== Insoluble protein fraction of unstressed anchor-away yeast at 25 °C (1 to 225 of 3160) ==

Yeast cells of an anchor-away strain, grown at 25 °C without rapamycin, were lysed by cryogenic milling and centrifuged at high speed. The material that pelleted, washed and then dissolved in urea and SDS, was analysed. This fraction holds large assemblies and membranes as well as any aggregated protein.

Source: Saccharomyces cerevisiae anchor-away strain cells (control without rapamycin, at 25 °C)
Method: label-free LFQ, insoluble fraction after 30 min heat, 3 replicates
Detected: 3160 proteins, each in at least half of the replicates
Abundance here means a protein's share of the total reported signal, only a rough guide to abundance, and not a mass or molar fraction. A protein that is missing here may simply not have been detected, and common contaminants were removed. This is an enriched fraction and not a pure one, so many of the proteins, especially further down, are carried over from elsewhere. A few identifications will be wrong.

1. TEF1 Elongation factor 1-alpha | 2.8%, usual location: cytoplasm and cytoskeleton
2. TDH3 Glyceraldehyde-3-phosphate dehydrogenase 3 | 1.9%, usual location: cytoplasm and mitochondrion
3. RPL4A Large ribosomal subunit protein uL4A | 1.8%, usual location: cytoplasm and nucleus
4. SSB1 Ribosome-associated molecular chaperone SSB1 | 1.6%, usual location: cytoplasm
5. PMA1 Plasma membrane ATPase 1 | 1.5%, usual location: cell membrane
6. SSA2 Heat shock protein SSA2 | 1.4%, usual location: cytoplasm and secreted
7. PDC1 Pyruvate decarboxylase isozyme 1 | 1.3%, usual location: cytoplasm and nucleus
8. RPS3 Small ribosomal subunit protein uS3 | 1.3%, usual location: cytoplasm
9. RPS18B/RPS18A Small ribosomal subunit protein uS13B | 1.1%, usual location: cytoplasm
10. RPL7B/RPL7A Large ribosomal subunit protein uL30B | 1.1%, usual location: cytoplasm
11. RPS11B/RPS11A Small ribosomal subunit protein uS17B | 1.1%, usual location: cytoplasm
12. RPS6B/RPS6A Small ribosomal subunit protein eS6B | 1.1%, usual location: cytoplasm and nucleus
13. RPS17B/RPS17A Small ribosomal subunit protein eS17B | 1%, usual location: cytoplasm
14. CDC19 Pyruvate kinase 1 | 1%
15. RPL8A Large ribosomal subunit protein eL8A | 1%, usual location: cytoplasm
16. EFT1 Elongation factor 2 | 1%, usual location: cytoplasm
17. RPS19B/RPS19A Small ribosomal subunit protein eS19B | 0.99%, usual location: cytoplasm
18. RPL3 Large ribosomal subunit protein uL3 | 0.98%, usual location: cytoplasm
19. RPL6B Large ribosomal subunit protein eL6B | 0.97%, usual location: cytoplasm
20. RPL17A Large ribosomal subunit protein uL22A | 0.96%, usual location: cytoplasm
21. RPL20B/RPL20A Large ribosomal subunit protein eL20B | 0.94%, usual location: cytoplasm
22. RPS5 Small ribosomal subunit protein uS7 | 0.94%, usual location: cytoplasm
23. RPP0 Large ribosomal subunit protein uL10 | 0.94%, usual location: cytoplasm
24. RPL13A Large ribosomal subunit protein eL13A | 0.94%, usual location: cytoplasm
25. RPS1B Small ribosomal subunit protein eS1B | 0.93%, usual location: cytoplasm
26. RPS8B/RPS8A Small ribosomal subunit protein eS8B | 0.92%, usual location: cytoplasm
27. RPS13 Small ribosomal subunit protein uS15 | 0.9%, usual location: cytoplasm
28. RPL26B Large ribosomal subunit protein uL24B | 0.87%, usual location: cytoplasm
29. RPL12B/RPL12A Large ribosomal subunit protein uL11B | 0.85%, usual location: cytoplasm
30. RPS16B/RPS16A Small ribosomal subunit protein uS9B | 0.85%, usual location: cytoplasm
31. RPL2B/RPL2A Large ribosomal subunit protein uL2B | 0.85%, usual location: cytoplasm
32. RPL15A Large ribosomal subunit protein eL15A | 0.84%, usual location: cytoplasm
33. RPL21A Large ribosomal subunit protein eL21A | 0.84%, usual location: cytoplasm
34. RPS7A Small ribosomal subunit protein eS7A | 0.83%, usual location: cytoplasm and nucleus
35. RPL18B/RPL18A Large ribosomal subunit protein eL18B | 0.8%, usual location: cytoplasm
36. RPS4B/RPS4A Small ribosomal subunit protein eS4B | 0.79%, usual location: cytoplasm
37. ADH1 Alcohol dehydrogenase 1 | 0.79%, usual location: cytoplasm
38. ENO2 Enolase 2 | 0.77%, usual location: cytoplasm
39. RPL27A/RPL27B Large ribosomal subunit protein eL27A | 0.76%, usual location: cytoplasm
40. RPS9B Small ribosomal subunit protein uS4B | 0.68%, usual location: cytoplasm and nucleus
41. RPL25 Large ribosomal subunit protein uL23 | 0.68%, usual location: cytoplasm
42. RPL19B/RPL19A Large ribosomal subunit protein eL19 | 0.66%, usual location: cytoplasm
43. RPL11B/RPL11A Large ribosomal subunit protein uL5B | 0.64%, usual location: cytoplasm and nucleus
44. YEF3 Elongation factor 3A | 0.64%, usual location: cytoplasm and cytosol
45. RPL31A Large ribosomal subunit protein eL31A | 0.61%, usual location: cytoplasm
46. RPS14A Small ribosomal subunit protein uS11A | 0.6%, usual location: cytoplasm and nucleus
47. RPL14B/RPL14A Large ribosomal subunit protein eL14B | 0.59%, usual location: cytoplasm
48. RPL35B/RPL35A Large ribosomal subunit protein uL29B | 0.58%, usual location: cytoplasm
49. RPL10 Large ribosomal subunit protein uL16 | 0.56%, usual location: cytoplasm
50. RPS24B/RPS24A Small ribosomal subunit protein eS24B | 0.56%, usual location: cytoplasm
51. PGK1 Phosphoglycerate kinase | 0.55%, usual location: cytoplasm and mitochondrion
52. RPS2 Small ribosomal subunit protein uS5 | 0.53%, usual location: cytoplasm and nucleus
53. HSC82 ATP-dependent molecular chaperone HSC82 | 0.53%, usual location: cytoplasm and mitochondrion
54. RPS20 Small ribosomal subunit protein uS10 | 0.53%, usual location: cytoplasm
55. RPL32 Large ribosomal subunit protein eL32 | 0.53%, usual location: cytoplasm
56. RPL16A Large ribosomal subunit protein uL13A | 0.51%, usual location: cytoplasm
57. RPS0B/RPS0A Small ribosomal subunit protein uS2B | 0.49%, usual location: cytoplasm
58. ASC1 Small ribosomal subunit protein RACK1 | 0.49%, usual location: cytoplasm
59. RPS22B/RPS22A Small ribosomal subunit protein uS8B | 0.49%, usual location: cytoplasm
60. RPL36B Large ribosomal subunit protein eL36B | 0.48%, usual location: cytoplasm
61. RPL28 Large ribosomal subunit protein uL15 | 0.46%, usual location: cytoplasm
62. POR1 Non-selective voltage-gated ion channel 1 | 0.45%, usual location: mitochondrion
63. STM1 Suppressor protein STM1 | 0.45%, usual location: cytoplasm and nucleus
64. RPL30 Large ribosomal subunit protein eL30 | 0.44%, usual location: cytoplasm
65. PAB1 Polyadenylate-binding protein, cytoplasmic and nuclear | 0.42%, usual location: cytoplasm and nucleus
66. RPP2B Large ribosomal subunit protein P2B | 0.42%, usual location: cytoplasm
67. RPS27B/RPS27A Small ribosomal subunit protein eS27B | 0.41%, usual location: cytoplasm
68. FAS1 Fatty acid synthase subunit beta | 0.41%
69. RPL24A Large ribosomal subunit protein eL24A | 0.39%, usual location: cytoplasm
70. RPS26B/RPS26A Small ribosomal subunit protein eS26B | 0.37%, usual location: cytoplasm
71. SSZ1 Ribosome-associated complex subunit SSZ1 | 0.36%, usual location: cytoplasm
72. RPS12 Small ribosomal subunit protein eS12 | 0.36%, usual location: cytoplasm
73. RPS31 Ubiquitin-ribosomal protein eS31 fusion protein | 0.36%, usual location: cytoplasm and nucleus
74. TY1B-ER1/TY1B-A Transposon Ty1-ER1 Gag-Pol polyprotein | 0.36%, usual location: cytoplasm and nucleus
75. ATP1 ATP synthase subunit alpha, mitochondrial | 0.35%, usual location: mitochondrion
76. RPL34A/RPL34B Large ribosomal subunit protein eL34A | 0.35%, usual location: cytoplasm
77. FAS2 Fatty acid synthase subunit alpha | 0.35%
78. RPL33B Large ribosomal subunit protein eL33B | 0.34%, usual location: cytoplasm
79. VPS13 Intermembrane lipid transfer protein VPS13 | 0.33%, usual location: endosome membrane and mitochondrion
80. FBA1 Fructose-bisphosphate aldolase | 0.31%
81. RPL38 Large ribosomal subunit protein eL38 | 0.31%, usual location: cytoplasm
82. RPL9A Large ribosomal subunit protein uL6A | 0.31%, usual location: cytoplasm
83. RPL43B/RPL43A Large ribosomal subunit protein eL43B | 0.31%, usual location: cytoplasm
84. ATP2 ATP synthase subunit beta, mitochondrial | 0.3%, usual location: mitochondrion
85. PET9 ADP,ATP carrier protein 2 | 0.3%, usual location: mitochondrion
86. RPL5 Large ribosomal subunit protein uL18 | 0.28%, usual location: cytoplasm and nucleus
87. RPL1B/RPL1A Large ribosomal subunit protein uL1B | 0.28%, usual location: cytoplasm
88. RPS15 Small ribosomal subunit protein uS19 | 0.27%, usual location: cytoplasm
89. RPS23B/RPS23A Small ribosomal subunit protein uS12B | 0.27%, usual location: cytoplasm
90. RPL16B Large ribosomal subunit protein uL13B | 0.26%, usual location: cytoplasm
91. NOP56 Nucleolar protein 56 | 0.24%, usual location: nucleus and nucleolus
92. RPS1A Small ribosomal subunit protein eS1A | 0.24%, usual location: cytoplasm
93. FKS1 1,3-beta-glucan synthase component FKS1 | 0.23%, usual location: mitochondrion and cell membrane
94. RPP2A Large ribosomal subunit protein P2A | 0.23%, usual location: cytoplasm
95. RPL23B/RPL23A Large ribosomal subunit protein uL14B | 0.22%, usual location: cytoplasm
96. SCP160 Protein SCP160 | 0.22%, usual location: endoplasmic reticulum and nucleus
97. ACC1 Acetyl-CoA carboxylase | 0.22%, usual location: cytoplasm and endoplasmic reticulum
98. GPM1 Phosphoglycerate mutase 1 | 0.21%, usual location: cytoplasm and mitochondrion
99. GLT1 Glutamate synthase [NADH] | 0.21%
100. NDE1 External NADH-ubiquinone oxidoreductase 1, mitochondrial | 0.2%, usual location: mitochondrion
101. HSP26 Heat shock protein 26 | 0.2%
102. ZUO1 Zuotin | 0.2%, usual location: cytoplasm
103. ALD6 Magnesium-activated aldehyde dehydrogenase, cytosolic | 0.2%, usual location: cytoplasm
104. TPI1 Triosephosphate isomerase | 0.19%
105. TEF4 Elongation factor 1-gamma 2 | 0.19%, usual location: cytoplasm
106. RTN1 Reticulon-like protein 1 | 0.19%, usual location: endoplasmic reticulum
107. ECM33 Cell wall protein ECM33 | 0.19%, usual location: cell membrane and secreted
108. ILV5 Ketol-acid reductoisomerase, mitochondrial | 0.19%, usual location: mitochondrion
109. BFR1 Nuclear segregation protein BFR1 | 0.19%
110. QCR2 Cytochrome b-c1 complex subunit 2, mitochondrial | 0.19%, usual location: mitochondrion
111. RPL6A Large ribosomal subunit protein eL6A | 0.18%, usual location: cytoplasm
112. MIR1 Mitochondrial phosphate carrier protein | 0.18%, usual location: mitochondrion
113. SSC1 Import motor subunit, mitochondrial | 0.18%, usual location: mitochondrion
114. ARB1 ABC transporter ATP-binding protein ARB1 | 0.18%, usual location: cytoplasm and nucleus
115. EGD2 Nascent polypeptide-associated complex subunit alpha | 0.18%, usual location: cytoplasm and nucleus
116. DED1 ATP-dependent RNA helicase DED1 | 0.17%, usual location: cytoplasm
117. MBF1 Multiprotein-bridging factor 1 | 0.17%, usual location: cytoplasm and nucleus
118. PFK1 ATP-dependent 6-phosphofructokinase subunit alpha | 0.17%, usual location: cytoplasm and mitochondrion
119. HHF1 Histone H4 | 0.16%, usual location: nucleus and chromosome
120. RPS10B/RPS10A Small ribosomal subunit protein eS10B | 0.16%, usual location: cytoplasm
121. RPS21B Small ribosomal subunit protein eS21B | 0.16%, usual location: cytoplasm
122. RPS25A/RPS25B Small ribosomal subunit protein eS25A | 0.16%, usual location: cytoplasm
123. TMA19 Translationally-controlled tumor protein homolog | 0.15%, usual location: cytoplasm and cytoskeleton
124. RPS30B/RPS30A Small ribosomal subunit protein eS30B | 0.15%, usual location: cytoplasm
125. RPS28A/RPS28B Small ribosomal subunit protein eS28A | 0.15%, usual location: cytoplasm
126. TIF1 ATP-dependent RNA helicase eIF4A | 0.15%, usual location: cytoplasm
127. CDS1 Phosphatidate cytidylyltransferase | 0.14%, usual location: endoplasmic reticulum and cytoplasmic vesicle
128. RPG1 Eukaryotic translation initiation factor 3 subunit A | 0.14%, usual location: cytoplasm
129. YHB1 Flavohemoprotein | 0.14%, usual location: cytoplasm
130. NOP58 Nucleolar protein 58 | 0.13%, usual location: nucleus and nucleolus
131. ERG6 Sterol 24-C-methyltransferase ERG6 | 0.13%, usual location: microsome and mitochondrion
132. RPL33A Large ribosomal subunit protein eL33A | 0.13%, usual location: cytoplasm
133. HYP2 Eukaryotic translation initiation factor 5A-1 | 0.13%, usual location: cytoplasm
134. HTB2/HTB1 Histone H2B.2 | 0.13%, usual location: nucleus and chromosome
135. HCS1 DNA polymerase alpha-associated DNA helicase A | 0.13%, usual location: cytoplasm and nucleus
136. RPL22A Large ribosomal subunit protein eL22A | 0.12%, usual location: cytoplasm
137. NSR1 Nuclear localization sequence-binding protein | 0.12%, usual location: nucleus and nucleolus
138. VMA1 V-type proton ATPase catalytic subunit A | 0.12%, usual location: vacuole
139. URA2 Multifunctional protein URA2 | 0.12%, usual location: cytoplasm
140. SSE1 Heat shock protein homolog SSE1 | 0.12%, usual location: cytoplasm
141. COR1 Cytochrome b-c1 complex subunit 1, mitochondrial | 0.12%, usual location: mitochondrion
142. GDH1 NADP-specific glutamate dehydrogenase 1 | 0.12%
143. SAH1 Adenosylhomocysteinase | 0.12%
144. PIL1 Sphingolipid long chain base-responsive protein PIL1 | 0.12%, usual location: lipid droplet
145. MRH1 Protein MRH1 | 0.12%, usual location: cell membrane and mitochondrion
146. HSP60 Heat shock protein 60, mitochondrial | 0.11%, usual location: mitochondrion
147. KAR2 Endoplasmic reticulum chaperone BiP | 0.11%, usual location: endoplasmic reticulum
148. GAS1 1,3-beta-glucanosyltransferase GAS1 | 0.11%, usual location: cell membrane and secreted
149. VMA2 V-type proton ATPase subunit B | 0.11%, usual location: vacuole
150. CCT4 T-complex protein 1 subunit delta | 0.11%, usual location: cytoplasm
151. RPS29A Small ribosomal subunit protein uS14A | 0.11%, usual location: cytoplasm
152. HIS3 Imidazoleglycerol-phosphate dehydratase | 0.11%
153. RPP1B Large ribosomal subunit protein P1B | 0.11%, usual location: cytoplasm
154. GCD11 Eukaryotic translation initiation factor 2 subunit gamma | 0.11%, usual location: cytoplasm and cytosol
155. NOP1 rRNA 2'-O-methyltransferase fibrillarin | 0.11%, usual location: nucleus and nucleolus
156. ACT1 Actin | 0.11%, usual location: cytoplasm and cytoskeleton
157. RRP5 rRNA biogenesis protein RRP5 | 0.11%, usual location: nucleus and nucleolus
158. NOP2 25S rRNA (cytosine(2870)-C(5))-methyltransferase | 0.1%, usual location: nucleus and nucleolus
159. NEW1 [NU+] prion formation protein 1 | 0.1%, usual location: cytoplasm and nucleus
160. SCS2 Vesicle-associated membrane protein-associated protein SCS2 | 0.099%, usual location: endoplasmic reticulum and nucleus
161. BMH1 Protein BMH1 | 0.098%
162. DBP2 ATP-dependent RNA helicase DBP2 | 0.094%, usual location: cytoplasm and nucleus
163. VPH1 V-type proton ATPase subunit a, vacuolar isoform | 0.094%, usual location: vacuole
164. HTA2/HTA1 Histone H2A.2 | 0.093%, usual location: nucleus and chromosome
165. SPF1 Endoplasmic reticulum transmembrane helix translocase | 0.093%, usual location: endoplasmic reticulum
166. RPA190 DNA-directed RNA polymerase I subunit RPA190 | 0.093%, usual location: nucleus and nucleolus
167. PFK2 ATP-dependent 6-phosphofructokinase subunit beta | 0.089%, usual location: cytoplasm and mitochondrion
168. SNQ2 Protein SNQ2 | 0.089%, usual location: membrane
169. PGI1 Glucose-6-phosphate isomerase | 0.089%, usual location: cytoplasm and cytosol
170. PRT1 Eukaryotic translation initiation factor 3 subunit B | 0.088%, usual location: cytoplasm
171. SUP35 Eukaryotic peptide chain release factor GTP-binding subunit | 0.087%, usual location: cytoplasm
172. SUP45 Eukaryotic peptide chain release factor subunit 1 | 0.087%, usual location: cytoplasm
173. ERG9 Squalene synthase ERG9 | 0.086%, usual location: endoplasmic reticulum and microsome
174. EFB1 Elongation factor 1-beta | 0.086%
175. ARX1 Probable metalloprotease ARX1 | 0.085%, usual location: cytoplasm and nucleus
176. YRA1 RNA annealing protein YRA1 | 0.085%, usual location: nucleus
177. CLU1 Clustered mitochondria protein 1 | 0.085%, usual location: cytoplasm
178. TSL1 Trehalose synthase complex regulatory subunit TSL1 | 0.084%, usual location: cytoplasm
179. SDO1 Ribosome maturation protein SDO1 | 0.084%, usual location: cytoplasm and nucleus
180. GUS1 Glutamate--tRNA ligase, cytoplasmic | 0.082%, usual location: cytoplasm and mitochondrion
181. MIS1 C-1-tetrahydrofolate synthase, mitochondrial | 0.082%, usual location: mitochondrion
182. RPL13B Large ribosomal subunit protein eL13B | 0.081%, usual location: cytoplasm
183. GND1 6-phosphogluconate dehydrogenase, decarboxylating 1 | 0.08%, usual location: cytoplasm
184. VAS1 Valine--tRNA ligase, mitochondrial | 0.08%, usual location: cytoplasm and mitochondrion
185. RLI1 Translation initiation factor RLI1 | 0.079%, usual location: cytoplasm and nucleus
186. SAC1 Phosphatidylinositol-3-phosphatase SAC1 | 0.078%, usual location: endoplasmic reticulum and Golgi
187. RPS7B Small ribosomal subunit protein eS7B | 0.078%, usual location: cytoplasm and nucleus
188. FUN12 Eukaryotic translation initiation factor 5B | 0.078%, usual location: cytoplasm
189. PSA1 Mannose-1-phosphate guanyltransferase | 0.078%, usual location: cytoplasm
190. CYS4 Cystathionine beta-synthase | 0.077%
191. ERG11 Lanosterol 14-alpha demethylase CYP51 | 0.076%, usual location: endoplasmic reticulum
192. ATP3 ATP synthase subunit gamma, mitochondrial | 0.076%, usual location: mitochondrion
193. NOG1 Nucleolar GTP-binding protein 1 | 0.076%, usual location: nucleus and nucleolus
194. SIS1 Protein SIS1 | 0.075%, usual location: cytoplasm and nucleus
195. CBF5 H/ACA ribonucleoprotein complex subunit CBF5 | 0.075%, usual location: nucleus and nucleolus
196. ILS1 Isoleucine--tRNA ligase, cytoplasmic | 0.075%, usual location: cytoplasm
197. NIP1 Eukaryotic translation initiation factor 3 subunit C | 0.075%, usual location: cytoplasm
198. TOM70 Mitochondrial import receptor subunit TOM70 | 0.074%, usual location: mitochondrion
199. SSA1 Heat shock protein SSA1 | 0.074%, usual location: cytoplasm and secreted
200. MRT4 Ribosome assembly factor MRT4 | 0.072%, usual location: nucleus and nucleolus
201. GVP36 Protein GVP36 | 0.072%, usual location: Golgi
202. KAP123 Importin subunit beta-4 | 0.071%, usual location: cytoplasm and nucleus
203. TIF4631 Eukaryotic initiation factor 4F subunit p150 | 0.071%, usual location: cytoplasm and p-body
204. GSP1 GTP-binding nuclear protein GSP1/CNR1 | 0.07%, usual location: nucleus
205. TOM40 Mitochondrial import receptor subunit TOM40 | 0.069%, usual location: mitochondrion
206. ERG1 Squalene epoxidase ERG1 | 0.068%, usual location: microsome membrane and endoplasmic reticulum
207. DPS1 Aspartate--tRNA ligase, cytoplasmic | 0.067%, usual location: cytoplasm
208. TIF34 Eukaryotic translation initiation factor 3 subunit I | 0.067%, usual location: cytoplasm
209. SUI3 Eukaryotic translation initiation factor 2 subunit beta | 0.067%, usual location: cytoplasm and cytosol
210. GCN1 eIF-2-alpha kinase activator GCN1 | 0.067%, usual location: cytoplasm
211. GRS1 Glycine--tRNA ligase 1, mitochondrial | 0.066%, usual location: cytoplasm and mitochondrion
212. CDC33 Eukaryotic translation initiation factor 4E | 0.066%, usual location: cytoplasm and nucleus
213. HAS1 ATP-dependent RNA helicase HAS1 | 0.066%, usual location: nucleus and nucleolus
214. RPL8B Large ribosomal subunit protein eL8B | 0.066%, usual location: cytoplasm
215. DBP3 ATP-dependent RNA helicase DBP3 | 0.065%, usual location: nucleus and nucleolus
216. TAL1 Transaldolase | 0.065%
217. TIF5 Eukaryotic translation initiation factor 5 | 0.065%
218. YDJ1 Mitochondrial protein import protein MAS5 | 0.063%, usual location: cytoplasm and perinuclear region
219. PDB1 Pyruvate dehydrogenase E1 component subunit beta, mitochondrial | 0.063%, usual location: mitochondrion
220. DPM1 Dolichol-phosphate mannosyltransferase | 0.062%, usual location: endoplasmic reticulum
221. IMD3 Inosine-5'-monophosphate dehydrogenase 3 | 0.062%, usual location: cytoplasm
222. ERG2 C-8 sterol isomerase ERG2 | 0.062%, usual location: endoplasmic reticulum
223. RPL39 Large ribosomal subunit protein eL39 | 0.061%, usual location: cytoplasm
224. FAA1 Long-chain-fatty-acid--CoA ligase 1 | 0.061%, usual location: lipid droplet and cell membrane
225. COX4 Cytochrome c oxidase subunit 4, mitochondrial | 0.061%, usual location: mitochondrion

Ribosomal proteins, translation elongation factors and the plasma membrane proton pump PMA1 dominate, because ribosomes and membranes sediment at high speed. Abundant glycolytic enzymes and the Hsp70s SSA2 and SSB1 are also prominent. This is therefore not a whole-cell profile.